# F1P0P3 (Stomatin like 2), Gallus gallus

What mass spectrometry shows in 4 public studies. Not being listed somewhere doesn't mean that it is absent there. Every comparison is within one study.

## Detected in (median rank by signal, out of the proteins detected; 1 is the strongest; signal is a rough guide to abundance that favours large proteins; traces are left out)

midbrain; #710 of 5800 (1 study)
chondrogenic micromass culture; #1200 of 5900 (1 study)
bursa of Fabricius (Gallus gallus with Reticuloendotheliosis virus); #1700 of 5600 (1 study)

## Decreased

day 15 vs day 1 of chondrogenic culture [chondrogenic micromass cultures from chicken embryonic limb bud chondroprogenitor cells]: 1.9× (n=3)
day 6 vs day 1 of chondrogenic culture [chondrogenic micromass cultures from chicken embryonic limb bud chondroprogenitor cells]: 3.7× (n=3)

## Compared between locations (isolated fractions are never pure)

migrasomes (trypsin) vs cell body [Gallus gallus embryo cells]: 2.9× higher (n=2)